**NYAP2 Neuronal tyrosine-phosphorylated phosphoinositide-3-kinase adapter 2 in Homo sapiens**

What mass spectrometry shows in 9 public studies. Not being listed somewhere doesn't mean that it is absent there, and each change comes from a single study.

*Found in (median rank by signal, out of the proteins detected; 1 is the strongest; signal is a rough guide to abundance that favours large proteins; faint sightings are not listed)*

- tonsil; #980 of 5000 (1 study)
- PEO1 cells; #2600 of 6300 (1 study)
- OVCAR-3 cells; #2900 of 7300 (1 study)
- OV81.2 cells; #3600 of 7200 (1 study)
- OV231 cells; #3900 of 7200 (1 study)
- prefrontal cortex; #5100 of 8500 (1 study)

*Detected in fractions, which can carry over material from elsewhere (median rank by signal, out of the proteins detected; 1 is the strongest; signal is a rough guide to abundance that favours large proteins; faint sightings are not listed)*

- iPSC-derived motor neurons, synaptosomes; #430 of 3300 (1 study)

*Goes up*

- human iPSC-derived NGN2-induced glial-free excitatory neurons (igNeurons) differentiated from iPSCs | day 40 neurons vs undifferentiated iPSCs | quantified only in Day 40 (n=3)
- human KOLF2.1J iPSCs differentiated into neurons in culture | day 28 of neuronal differentiation vs undifferentiated iPSCs | quantified only in day 28 (n=5)

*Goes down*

- human iPSC-derived (KOLF2.1J) neurons differentiated for 21 days | HSV-1 (MOI 1, 5 days) vs mock infection | quantified only in mock 5 d (n=3)

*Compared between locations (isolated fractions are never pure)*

- extracellular vesicles isolated by density gradient from postmortem brain tissue of individuals with Alzheimer's disease | density fraction 4 (endo-lysosomal-enriched EVs) vs fraction 1 (plasma membrane-enriched EVs) | 2-fold lower (n=8)
- extracellular vesicles isolated by density gradient from postmortem brain tissue of individuals with Alzheimer's disease | density fraction 8 vs fraction 1 | 4.5-fold lower (n=5)

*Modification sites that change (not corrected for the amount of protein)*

- T623 phosphorylation (Q9P242): human ML-1 cells | 10% serum (10 min) vs untreated | 24-fold lower (n=4)